tif6, Eukaryotic translation initiation factor 6, Schizosaccharomyces pombe

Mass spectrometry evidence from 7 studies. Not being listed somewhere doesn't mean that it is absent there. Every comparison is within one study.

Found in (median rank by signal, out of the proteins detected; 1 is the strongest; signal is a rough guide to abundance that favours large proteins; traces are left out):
cultured cells	rank 620 of 2400 (4 studies, 370 to 920)

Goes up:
phosphate starvation for 12 h vs phosphate-replete medium [culture medium of Schizosaccharomyces pombe cells grown in defined synthetic medium for 12 h]: 4.1× (n=3)

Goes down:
phosphate-free medium for 8 h vs before starvation [Schizosaccharomyces pombe whole-cell lysates]: 1.7×
phosphate-free medium for 12 h vs before starvation [Schizosaccharomyces pombe whole-cell lysates]: 1.8×
phosphate-free medium for 24 h vs before starvation [Schizosaccharomyces pombe whole-cell lysates]: 2.3×

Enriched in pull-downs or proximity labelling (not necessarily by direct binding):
Hap2-GFP pull-down vs untagged control [anti-GFP pull-downs from fission yeast cells]: 6.6× (n=3)